**Glucoside xylosyltransferase 1 (Gxylt1) in Rattus norvegicus**

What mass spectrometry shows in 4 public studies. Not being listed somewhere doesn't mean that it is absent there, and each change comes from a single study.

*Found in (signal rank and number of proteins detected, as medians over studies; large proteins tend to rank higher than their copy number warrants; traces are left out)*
INS-1E cells | rank 5100 of 10000 (1 study)
neurointermediate lobe of pituitary | rank 4800 of 7800 (1 study)

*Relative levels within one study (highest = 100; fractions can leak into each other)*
fractions of INS-1E cells: membranes 100, whole 40, nucleus 30, cytoplasm 1

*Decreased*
thapsigargin 200 nM (24 h) vs untreated [rat INS-1E insulinoma cells]: 1.5-fold (n=2)
3 days of differentiation vs undifferentiated myoblasts [membrane-enriched fraction of rat L6 myoblast cell line differentiated into myotubes]: 1.3-fold (n=3)
7-day myotubes vs undifferentiated myoblasts [membrane-enriched fraction of rat L6 myoblast cell line differentiated into myotubes]: 1.5-fold (n=3)

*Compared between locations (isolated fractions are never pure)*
cytoplasm vs total lysate [Rattus norvegicus INS-1E cells]: 41-fold lower (n=3)
membrane fraction vs total lysate [Rattus norvegicus INS-1E cells]: 2-fold higher (n=3)